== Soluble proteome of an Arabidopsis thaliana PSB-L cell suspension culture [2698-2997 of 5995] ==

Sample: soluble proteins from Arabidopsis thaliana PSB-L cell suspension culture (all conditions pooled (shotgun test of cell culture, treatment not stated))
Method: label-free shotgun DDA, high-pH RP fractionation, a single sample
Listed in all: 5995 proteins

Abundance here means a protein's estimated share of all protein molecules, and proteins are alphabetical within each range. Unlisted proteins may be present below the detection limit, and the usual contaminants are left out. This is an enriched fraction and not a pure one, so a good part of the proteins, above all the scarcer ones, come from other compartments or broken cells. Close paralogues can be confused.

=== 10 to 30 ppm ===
gene	protein	usual location
AAO1	Indole-3-acetaldehyde oxidase	cytoplasm
ACH2	Acyl-CoA hydrolase 2	peroxisome
ACLA-2	ATP-citrate synthase alpha chain protein 2	cytoplasm and cytosol
ACO4	1-aminocyclopropane-1-carboxylate oxidase 4	
ACT11	Actin-11	cytoplasm and cytoskeleton
AIP2	E3 ubiquitin-protein ligase AIP2	nucleus and cytoplasm
AO	L-aspartate oxidase, chloroplastic	plastid and chloroplast
AP3M	AP-3 complex subunit mu	cytoplasm and Golgi
APSE	Alpha-galactosidase	
ARI13	Probable E3 ubiquitin-protein ligase ARI13	
ARI5	Probable E3 ubiquitin-protein ligase ARI5	
ARL2	ADP-ribosylation factor-like protein 2	cytoplasm
ASG2	Protein ALTERED SEED GERMINATION 2	nucleus and cytoplasm
At1g01730	T1N6.14 protein	
At1g03030	At1g03030	
At1g03710	Cystatin/monellin superfamily protein	
At1g03760	Prefoldin chaperone subunit family protein	
At1g05910	ATPase family AAA domain-containing protein At1g05910	
At1g06550	3-hydroxyisobutyryl-CoA hydrolase-like protein 5	
At1g06720	P-loop containing nucleoside triphosphate hydrolases superfamily protein	
At1g07170/At2g30000	PHD finger-like domain-containing protein 5B	
At1g07210	Small ribosomal subunit protein bS18c	
At1g07840	AT1G07840 protein	
At1g08370	mRNA-decapping enzyme-like protein	cytoplasm and p-body
At1g14310	F14L17.7 protein	
At1g15230	At1g15230/F9L1_18	
At1g16080	Nuclear protein	
At1g24095	T23E23.25	
At1g30470	SIT4 phosphatase-associated family protein	
At1g35780	At1g35780/F14D7_9	
At1g43560	Thioredoxin Y2, chloroplastic	plastid and chloroplast
At1g61730	Probable transcription factor At1g61730	
At1g65030	At1g65030	
At1g69210	At1g69210/F4N2_11	
At1g71350	Eukaryotic translation initiation factor SUI1 family protein	
At1g72880	At1g72880	
At2g01600	Putative clathrin assembly protein At2g01600	membrane and clathrin-coated pit
At2g03510	Expressed protein	
At2g03667	Asparagine synthase family protein	
At2g20760	Clathrin light chain 1	cytoplasmic vesicle membrane and membrane
At2g21350	RNA-binding CRS1 / YhbY (CRM) domain protein	
At2g21440	Expressed protein	
At2g23390	Acyl-CoA	
At2g33845	Expressed protein	
At2g34160	Uncharacterized protein At2g34160	
At2g35830	AT2G35830 protein	
At2g38180	GDSL esterase/lipase At2g38180	secreted
At2g38580	Mitochondrial ATP synthase D chain-related protein	
At2g38680	5'-nucleotidase	
At2g38710	Uncharacterized protein At2g38710	
At2g41600	Mitochondrial glycoprotein family protein	
At2g43180	Phosphoenolpyruvate carboxylase family protein	
At2g44510	Protein BCCIP homolog	
At3g02710	ARM repeat superfamily protein	
At3g04650	AT3g04650/F7O18_13	
At3g06530	Uncharacterized protein At3g06530	nucleus and nucleolus
At3g19740	P-loop containing nucleoside triphosphate hydrolases superfamily protein	
At3g27050	AT3g27050/MOJ10_14	
At3g44620	acid phosphatase	
At3g45090	P-loop NTPase domain-containing protein LPA1 homolog 2	
At3g51950	Zinc finger CCCH domain-containing protein 46	
At3g58530	F-box protein At3g58530	
At3g62560	small monomeric GTPase	
At4g00755	F-box protein At4g00755	
At4g01860	At4g01860	
At4g02220	Putative zinc finger protein	
At4g03610	Metallo-hydrolase/oxidoreductase superfamily protein	
At4g05090	Putative 3'(2'),5'-bisphosphate nucleotidase, mitochondrial	mitochondrion
At4g05150	AT4g05150/C17L7_70	
At4g08455	BTB/POZ domain-containing protein At4g08455	
At4g16765	2-oxoglutarate (2OG) and Fe(II)-dependent oxygenase superfamily protein	
At4g23730	glucose-6-phosphate 1-epimerase	
At4g23860	PHD finger protein-like protein	
At4g24170	Kinesin-like protein	
At4g24880	Snurportin-1	
At4g26810	At4g26810	
At4g30620	Nucleoid-associated protein At4g30620, chloroplastic	plastid and chloroplast
At4g31460	Large ribosomal subunit protein bL28m	
At4g31490	Coatomer subunit beta-2	cytoplasm and Golgi
At4g32050	At4g32050	
At4g33480	At4g33480	
At5g11010	Polynucleotide 5'-hydroxyl-kinase NOL9	nucleus and nucleolus
At5g15910	NAD(P)-binding Rossmann-fold superfamily protein	
At5g18630	Alpha/beta-Hydrolases superfamily protein	
At5g18800/At3g06310	NADH dehydrogenase [ubiquinone] 1 alpha subcomplex subunit 8-B	mitochondrion
At5g20060	Alpha/beta-Hydrolases superfamily protein	
At5g24460	RING-H2 zinc finger protein	
At5g26110	non-specific serine/threonine protein kinase	
At5g27990	At5g27990	
At5g28460	Pentatricopeptide repeat-containing protein At5g28460	
At5g41770	Crooked neck protein, putative / cell cycle protein	
At5g44450	Alpha N-terminal protein methyltransferase 1	
At5g49210	AT5g49210/K21P3_8	
At5g50840	Alpha-taxilin-like protein	
ATO	Splicing factor SF3a60 homolog	nucleus
ATOZI1	AT0ZI1 protein	
AXL1	NEDD8-activating enzyme E1 regulatory subunit AXL	nucleus
BCE2	Lipoamide acyltransferase component of branched-chain alpha-keto acid dehydrogenase complex, mitochondrial	mitochondrion
BIG2	Brefeldin A-inhibited guanine nucleotide-exchange protein 2	cytoplasm and cytosol
BON2	Protein BONZAI 2	cell membrane
BUB3.3	Mitotic checkpoint protein BUB3.3	nucleus and chromosome
CAS1	Cycloartenol synthase	
CB5LP	Cytochrome B5-like protein	membrane
CCR4-6	Carbon catabolite repressor protein 4 homolog 6	nucleus and cytoplasm
CGR2	Probable pectin methylesterase CGR2	Golgi
CID10	Polyadenylate-binding protein-interacting protein 10	nucleus
CID4	Polyadenylate-binding protein-interacting protein 4	
CKA3	Casein kinase II subunit alpha-3	nucleus and nucleolus
CKB3/CKB4	Casein kinase II subunit beta-3	cytoplasm and cytosol
CLPB1	Chaperone protein ClpB1	cytoplasm and cytosol
CLPR2	ATP-dependent Clp protease proteolytic subunit-related protein 2, chloroplastic	plastid and chloroplast
CM2	Chorismate mutase 2	cytoplasm and cytosol
COG7	Conserved oligomeric Golgi complex subunit 7	Golgi
COX6A	Cytochrome c oxidase subunit 6a, mitochondrial	mitochondrion
CRL1	NAD(P)-binding Rossmann-fold superfamily protein	
CRR41	Protein CHLORORESPIRATORY REDUCTION 41, chloroplastic	plastid and chloroplast
CUL4	Cullin-4	nucleus
CYP21-4	Peptidyl-prolyl cis-trans isomerase CYP21-4	membrane
CYP97C1	Carotene epsilon-monooxygenase, chloroplastic	plastid and chloroplast
DAAR2	Phenazine biosynthesis PhzC/PhzF protein	
DCAF1	DDB1- and CUL4-associated factor homolog 1	nucleus
DCI1	Delta(3,5)-Delta(2,4)-dienoyl-CoA isomerase, peroxisomal	peroxisome
DDB1A	DNA damage-binding protein 1a	cytoplasm and nucleus
DEGP10	Protease Do-like 10, mitochondrial	mitochondrion
DGS1	Protein DGS1, mitochondrial	mitochondrion
DL3935W	Uveal autoantigen with coiled-coil/ankyrin	
DRP3A	Dynamin-related protein 3A	mitochondrion and peroxisome
EIF4G	Eukaryotic translation initiation factor 4G	
ELP5	Elongator complex protein 5	nucleus and cytoplasm
EMB1441	Gb|AAF56406.1	
EMB2768	Tyrosine--tRNA ligase, chloroplastic/mitochondrial	plastid and chloroplast
EULS3	Ricin B-like lectin EULS3	nucleus and cytoplasm
EXLA1	Expansin-like A1	membrane
F26K24.24	F26K24.24 protein	
F3A4.70	At3g49990	
F3C22_60	At3g52660	
F6H11.40	Protein arginine N-methyltransferase 2	
F9K21.210	RNA binding (RRM/RBD/RNP motifs) family protein	
FIS1A	Mitochondrial fission 1 protein A	mitochondrion and peroxisome
FKFBP	6-phosphofructo-2-kinase/fructose-2,6-bisphosphatase	membrane and cytoplasm
FPG1	Formamidopyrimidine-DNA glycosylase	nucleus
FTSH3	ATP-dependent zinc metalloprotease FTSH 3, mitochondrial	mitochondrion
GAMMACA2	Gamma carbonic anhydrase 2, mitochondrial	mitochondrion
GAPA2	Glyceraldehyde-3-phosphate dehydrogenase GAPA2, chloroplastic	plastid and chloroplast
GATA	Glutamyl-tRNA(Gln) amidotransferase subunit A, chloroplastic/mitochondrial	mitochondrion and plastid
GCN2	eIF-2-alpha kinase GCN2	cytoplasm
GIF2	GRF1-interacting factor 2	
GLCNAC1PUT2	UDP-N-acetylglucosamine diphosphorylase 2	cytoplasm
GLUTRBP	Glutamyl-tRNA reductase-binding protein, chloroplastic	plastid and chloroplast
GYRBM	DNA gyrase subunit B, mitochondrial	mitochondrion
HGO	Homogentisate 1,2-dioxygenase	
HMGCL	Hydroxymethylglutaryl-CoA lyase, mitochondrial	mitochondrion
HO1	Heme oxygenase 1, chloroplastic	plastid and chloroplast
HOL1	Thiocyanate methyltransferase 1	
HOP3	Hsp70-Hsp90 organizing protein 3	cytoplasm and nucleus
HOZ	Non-canonical heme oxygenase HOZ, chloroplastic	plastid and chloroplast
HPPR4	D-isomer specific 2-hydroxyacid dehydrogenase family protein	
INVA	Alkaline/neutral invertase A, mitochondrial	mitochondrion
ISA3	Isoamylase 3, chloroplastic	plastid and chloroplast
LACS9	Long chain acyl-CoA synthetase 9, chloroplastic	plastid and chloroplast
LARP1B	La-related protein 1B	cytoplasm
LESV	Protein LIKE EARLY STARVATION, chloroplastic	plastid and chloroplast
LHCB5	Chlorophyll a-b binding protein CP26, chloroplastic	plastid and chloroplast
LSF1	Phosphoglucan phosphatase LSF1, chloroplastic	plastid and chloroplast
LSF2	Phosphoglucan phosphatase LSF2, chloroplastic	plastid and chloroplast
LSM1B	Sm-like protein LSM1B	cytoplasm and p-body
LUC7RL	Arginine-aspartate-rich RNA binding protein-like	
MAEA	Protein MAEA homolog	cytoplasm
MAH20.10	Ribosomal RNA small subunit methyltransferase J	
MAP1B	Methionine aminopeptidase 1B, chloroplastic	plastid and chloroplast
MDH9.17	BRISC and BRCA1-A complex member 2	
MHF15.12	Ribosome biogenesis protein NSA2 homolog	
MHJ24.7	At5g64090	
MIA40	Mitochondrial intermembrane space import and assembly protein 40 homolog	mitochondrion and peroxisome
MJH22.7	Diphthine methyltransferase	
MKK6	Mitogen-activated protein kinase kinase 6	cytoplasm and cytoskeleton
MPK3	Mitogen-activated protein kinase 3	cytoplasm and nucleus
MPPalpha2	Probable mitochondrial-processing peptidase subunit alpha-2, chloroplastic/mitochondrial	plastid and chloroplast
MRI1.6	At5g57700	
MSBP1	Membrane steroid-binding protein 1	cell membrane and endosome membrane
MSJ1.2	Dbj|BAA96220.1	
MSRB1	Peptide methionine sulfoxide reductase B1, chloroplastic	plastid and chloroplast
MTA	N(6)-adenosine-methyltransferase MT-A70-like	nucleus
MUG134	Single-stranded nucleic acid binding R3H protein	
NAA20	N-terminal acetyltransferase B complex catalytic subunit NAA20	
NCA1	Protein NCA1	cytoplasm and nucleus
NDA1	Internal alternative NAD(P)H-ubiquinone oxidoreductase A1, mitochondrial	mitochondrion and peroxisome
NFD3	Small ribosomal subunit protein uS11m	mitochondrion
NFD5	Small ribosomal subunit protein mS77 (rPPR2)	mitochondrion
NFYC2	Nuclear transcription factor Y subunit C-2	nucleus and cytoplasm
NIA1	Nitrate reductase [NADH] 1	
NOT9B	Cell differentiation, Rcd1-like protein	
NQR	ARP protein	
NRPA1	DNA-directed RNA polymerase I subunit 1	nucleus
NRPD7	DNA-directed RNA polymerase IV subunit 7	nucleus
NSRA	Nuclear speckle RNA-binding protein A	nucleus
NTRC	NADPH-dependent thioredoxin reductase 3	plastid and chloroplast
NUF2	Kinetochore protein NUF2 homolog	chromosome and centromere
NUP133	Nuclear pore complex protein NUP133	nucleus and nuclear pore complex
NUP54	Nuclear pore complex protein NUP54	nucleus and nuclear pore complex
NUP62	Nuclear pore complex protein NUP62	nucleus and nuclear pore complex
OEP64	Outer envelope protein 64, chloroplastic	plastid and chloroplast
ORG4	OBP3-responsive protein 4 (ORG4)	
OTU4	OVARIAN TUMOR DOMAIN-containing deubiquitinating enzyme 4	cytoplasm
P4H5	Prolyl 4-hydroxylase 5	endoplasmic reticulum and Golgi
PARP2	Poly [ADP-ribose] polymerase 2	nucleus
PAX	non-specific serine/threonine protein kinase	
PCMP-E22	Pentatricopeptide repeat-containing protein At2g02750	
PCNA2	Proliferating cell nuclear antigen 2	nucleus
PCO5	Plant cysteine oxidase 5	nucleus and cytoplasm
PDIL5-2	Protein disulfide-isomerase 5-2	membrane
PETs	Polyprotein of EF-Ts, chloroplastic	plastid and chloroplast
PEX4	Protein PEROXIN-4	peroxisome
PGIP1	Polygalacturonase inhibitor 1	secreted and cell wall
PLR3	Probable pinoresinol-lariciresinol reductase 3	
PMIR1	Protein PLASTID MOVEMENT IMPAIRED 1-RELATED 1	cytoplasm
PNP1	Polyribonucleotide nucleotidyltransferase 1, chloroplastic	plastid and chloroplast
POLA	DNA polymerase alpha catalytic subunit	nucleus
POLA3	DNA primase	
POLD1	DNA polymerase delta catalytic subunit	nucleus
PP2A2	Serine/threonine-protein phosphatase PP2A-2 catalytic subunit	cytoplasm and cytosol
PP2AB2	Serine/threonine protein phosphatase 2A 55 kDa regulatory subunit B beta isoform	
PRMT16	Protein arginine N-methyltransferase 1.6	
PSD	Exportin-T	nucleus and cytoplasm
PSP	Phosphoserine phosphatase, chloroplastic	plastid and chloroplast
PWP2	Periodic tryptophan protein 2	nucleus and nucleolus
PYRD	Riboflavin biosynthesis protein PYRD, chloroplastic	plastid and chloroplast
PYRR	Riboflavin biosynthesis protein PYRR, chloroplastic	plastid and chloroplast
RABD2A	Ras-related protein RABD2a	Golgi
RABG3A	Ras-related protein RABG3a	cell membrane
RDM4	RNA-directed DNA methylation 4	
RFC2	Replication factor C subunit 2	nucleus
RH14	DEAD-box ATP-dependent RNA helicase 14	nucleus
RH8	DEAD-box ATP-dependent RNA helicase 8	cytoplasm and p-body
RNR2A	Ribonucleoside-diphosphate reductase small chain A	cytoplasm
RNU1	U1 small nuclear ribonucleoprotein 70 kDa	nucleus and nucleoplasm
ROG2	Trafficking protein particle complex subunit-like protein	
RPC14	DNA-directed RNA polymerase 14 kDa subunit (AtRPAC14)	
RPL31	Large ribosomal subunit protein bL31c	plastid and chloroplast
RPL37AC/RPL37AB	Large ribosomal subunit protein eL43y	
RPL5	Large ribosomal subunit protein uL5c	plastid and chloroplast
RPN1B	26S proteasome non-ATPase regulatory subunit 2 homolog B	
rps11	Small ribosomal subunit protein uS11c	plastid and chloroplast
RPS2D	Small ribosomal subunit protein uS5w	
RRP45B	Exosome complex component RRP45B	cytoplasm and nucleus
RRP46	Exosome complex exonuclease RRP46 homolog	nucleus and nucleolus
RS2Z33	Serine/arginine-rich splicing factor RS2Z33	nucleus
RST1	Protein RST1	cell membrane and cytoplasm
RTNLB5	Reticulon-like protein B5	endoplasmic reticulum
RUK	Serine/threonine-protein kinase RUNKEL	cytoplasm and cytoskeleton
SBE2.2	1,4-alpha-glucan-branching enzyme 2-2, chloroplastic/amyloplastic	plastid and chloroplast
SBT1.4	Subtilisin-like protease SBT1.4	secreted
SCPL7	Serine carboxypeptidase-like 7	secreted
SDR	Tropinone reductase homolog At2g29360	
SEC5A	Exocyst complex component SEC5A	cytoplasm and cytosol
SEC8	Exocyst complex component SEC8	cytoplasm and cytosol
SECA1	Protein translocase subunit SECA1, chloroplastic	plastid and chloroplast
SF1	Splicing factor-like protein 1	nucleus
SGT1A	Protein SGT1 homolog A	
SNF4	Sucrose nonfermenting 4-like protein	nucleus and cytoplasm
SRFR1	Suppressor of RPS4-RLD 1	nucleus and cytoplasm
SS2	Starch synthase 2, chloroplastic/amyloplastic	plastid and chloroplast
STR17	Rhodanese-like domain-containing protein 17	
STR7	Rhodanese-like domain-containing protein 7	
SWAP1	SUPPRESSOR-OF-WHITE-APRICOT/SURP RNA-binding domain containing protein 1	nucleus
T15F16.8	Microfibrillar-associated protein-like protein	
T2E22.17	At3g12510	
TFIIB1	Transcription initiation factor IIB-1	nucleus
TH2	Bifunctional TH2 protein, mitochondrial	mitochondrion and cytoplasm
TIM23-2	Mitochondrial import inner membrane translocase subunit TIM23-2	mitochondrion
TOL4	TOM1-like protein 4	cytoplasm and membrane
TPR5	Tetratricopeptide repeat (TPR)-like superfamily protein	
TRAPPC12	At4g39820	
TRAPPC8	Tetratricopeptide repeat (TPR)-like superfamily protein	
TRM13	tRNA:m(4)X modification enzyme TRM13	
TRX5	Thioredoxin H5	cytoplasm
TRZ3	tRNase Z TRZ3, mitochondrial	mitochondrion and nucleus
TSB2	Tryptophan synthase beta chain 2, chloroplastic	plastid and chloroplast
TUBA1	Tubulin alpha-1 chain	cytoplasm and cytoskeleton
U2AF65B	Splicing factor U2af large subunit B	nucleus
UBC4/UBC5	Ubiquitin-conjugating enzyme E2 4	
UBP26	Ubiquitin carboxyl-terminal hydrolase 26	nucleus
UGE2	UDP-glucose 4-epimerase 2	cytoplasm
UGT71C4	Flavonol 3-O-glucosyltransferase UGT71C4	
UGT85A2	UDP-glycosyltransferase 85A2	
UGT87A1	UDP-glycosyltransferase 87A1	
UKL3	Uridine kinase-like protein 3	
UVR8	Ultraviolet-B receptor UVR8	nucleus and cytoplasm
UXS1	UDP-glucuronic acid decarboxylase 1	Golgi
VCR	Varicose-related protein	cytoplasm and p-body
VHA-a1	V-type proton ATPase subunit a1	vacuole and Golgi
VPS35A	Vacuolar protein sorting-associated protein 35A	cytoplasm and endosome membrane
VPS52	Vacuolar protein sorting-associated protein 52 A	Golgi and endosome membrane
VSR4	Vacuolar-sorting receptor 4	membrane and Golgi
VTE3	2-methyl-6-phytyl-1,4-hydroquinone methyltransferase, chloroplastic	plastid and chloroplast
XRN2	5'-3' exoribonuclease 2	nucleus
XTH4	Xyloglucan endotransglucosylase/hydrolase protein 4	secreted and cell wall
YMF19	ATP synthase protein YMF19	mitochondrion
ZDS1	Zeta-carotene desaturase, chloroplastic/chromoplastic	plastid and chloroplast
ZR3	Zim17-type zinc finger protein	